Title: 60S ribosomal export protein NMD3 (NMD3) in Saccharomyces cerevisiae [P38861]

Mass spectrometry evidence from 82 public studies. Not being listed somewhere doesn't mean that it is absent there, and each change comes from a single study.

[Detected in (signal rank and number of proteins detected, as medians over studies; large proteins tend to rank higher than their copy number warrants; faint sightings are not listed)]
cultured cells — rank 940 of 3200 (76 studies, middle half 690 to 1300)

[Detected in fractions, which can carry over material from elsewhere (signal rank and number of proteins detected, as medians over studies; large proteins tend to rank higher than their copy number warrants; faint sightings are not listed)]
cultured cells, ribosomes — rank 130 of 1900 (1 study)
cultured cells, monosome fraction F1 — rank 160 of 1000 (1 study)
cultured cells, 78,000 g pellet — rank 300 of 2800 (1 study)
cultured cells, insoluble fraction — rank 500 of 3000 (2 studies, 500 to 510)
cultured cells, crude membranes — rank 600 of 3500 (1 study)
cultured cells, cytosol — rank 610 of 2600 (1 study)
cultured cells, 24,000 g pellet — rank 740 of 3400 (1 study)
cultured cells, soluble fraction — rank 700 of 2700 (2 studies, 680 to 720)
cultured cells, chromatin — rank 1100 of 4300 (2 studies, 960 to 1100)
cultured cells, 12,000 g pellet — rank 1100 of 3600 (1 study)
cultured cells, 6,000 g pellet — rank 1200 of 4000 (1 study)

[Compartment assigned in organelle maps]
cytosol — yeast cells

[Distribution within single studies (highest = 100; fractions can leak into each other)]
fractions of cultured cells: crude membranes 100, carbonate-washed membranes 55, whole 46, ER membranes, Rtn1 immunoisolation 30
fractions of cultured cells: 78,000 g pellet 100, cytosol 45, 24,000 g pellet 36, 1,000 g pellet 31, down to 12,000 g pellet 24

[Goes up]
30 min recovery vs YPE growth, wild type [Saccharomyces cerevisiae cells]: 1.5× (n=3)
2 h recovery vs YPE growth, wild type [Saccharomyces cerevisiae cells]: 2× (n=3)

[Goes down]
tunicamycin (4 h) vs untreated [wild-type Saccharomyces cerevisiae cells grown in SCD medium]: 2.1× (n=4)
tunicamycin (4 h) vs untreated, in rpn4 deletion cells [wild-type Saccharomyces cerevisiae cells grown in SCD medium]: 1.7× (n=4)
heat stress 37 °C for 30 min vs 25 °C, both with bortezomib [Saccharomyces cerevisiae cells in culture, treated with bortezomib]: 1.5× (n=3)
8 mM DTT (2 h) vs untreated [whole-cell homogenate of Saccharomyces cerevisiae (strain SSY122) cells grown in SCD medium]: 1.5× (n=3)
2 ug/ml tunicamycin (3 h) vs untreated [whole-cell homogenate of Saccharomyces cerevisiae (strain SSY122) cells grown in SCD medium]: 1.6× (n=3)
ethanol vs glucose as carbon source, wild type [Saccharomyces cerevisiae cells]: 1.9× (n=4)

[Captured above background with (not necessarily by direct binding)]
Myc-tagged wild-type Stm1 pull-down vs control pull-down [anti-Myc pull-downs from Saccharomyces cerevisiae cells]: 3× (n=3)
Stm1 pull-down vs GFP control pull-down [anti-c-Myc pull-downs from Saccharomyces cerevisiae cells treated with cycloheximide]: quantified only in Stm1 full-length (n=3)
Stm1 deltaIDR pull-down vs GFP control pull-down [anti-c-Myc pull-downs from Saccharomyces cerevisiae cells treated with cycloheximide]: quantified only in Stm1 deltaIDR (n=3)
Pex3-TurboID pull-down vs control without TurboID, both with 100 µM biotin for 3 h [streptavidin pull-downs from Saccharomyces cerevisiae cells overexpressing Pex3 under the TEF1 promoter, grown in YPAD with biotin]: quantified only in Pex3-TurboID (n=3)